## SCO3607, Putative secreted protein, Streptomyces coelicolor

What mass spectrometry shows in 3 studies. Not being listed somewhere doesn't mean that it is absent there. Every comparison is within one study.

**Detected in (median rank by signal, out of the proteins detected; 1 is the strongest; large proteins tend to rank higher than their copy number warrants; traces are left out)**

cultured cells | no. 140 of 1800 (3 studies, 35 to 160)

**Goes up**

mycelium of Streptomyces coelicolor M145 from batch fermentations; 41 h vs 29 h after inoculation (after vs before phosphate depletion): 1.7x (n=3)
mycelium of Streptomyces coelicolor M1152 from batch fermentations vs mycelium of Streptomyces coelicolor M145 from batch fermentations; M1152 vs M145 at 33 h after inoculation: 2x (n=3)